lon-3 (Cuticle collagen lon-3), Caenorhabditis elegans

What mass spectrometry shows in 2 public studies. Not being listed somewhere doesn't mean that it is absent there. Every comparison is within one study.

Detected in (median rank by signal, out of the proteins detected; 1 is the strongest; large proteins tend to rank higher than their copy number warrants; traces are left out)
- L4 larva — rank 2700 of 6000 (1 study)
- young adult — rank 3400 of 5400 (1 study)

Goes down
- cisplatin (300 ug/ml, 6 h) vs untreated — 1-day-old adult Caenorhabditis elegans wild-type worms — 3.5x (n=4)
- cisplatin (300 ug/ml, 6 h) vs untreated, in sek-1 mutants — 1-day-old adult Caenorhabditis elegans sek-1 mutant worms — 2.8x (n=4)